## Pseudomonas aeruginosa srkA Stress response kinase A

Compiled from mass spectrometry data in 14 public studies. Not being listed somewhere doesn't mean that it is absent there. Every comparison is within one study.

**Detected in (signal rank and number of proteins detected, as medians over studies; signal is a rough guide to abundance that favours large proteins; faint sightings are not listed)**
cultured cells	rank 1400 of 2900 (12 studies, middle half 1200 to 1500)
cultured cells (Pseudomonas aeruginosa with Pseudomonas phage phiKZ)	rank 1800 of 3300 (1 study)

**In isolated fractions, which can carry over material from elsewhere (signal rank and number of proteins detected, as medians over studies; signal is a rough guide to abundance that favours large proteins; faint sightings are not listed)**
cultured cells, extracellular vesicles	rank 550 of 1800 (1 study)

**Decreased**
Pseudomonas aeruginosa cultured in LB medium to early stationary phase; oxaborole-resistant mutant 10 vs wild type: 1.5-fold (n=4)
Pseudomonas aeruginosa cultured in LB medium to early stationary phase; oxaborole-resistant mutant 11 vs wild type: 1.6-fold (n=4)

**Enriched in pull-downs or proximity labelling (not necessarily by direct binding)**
probe-labelled, biotin-enriched proteins from Pseudomonas aeruginosa PAO1 cells; heme probe IW39 vs DMSO, cells grown in minimal medium: 2.2-fold (n=4)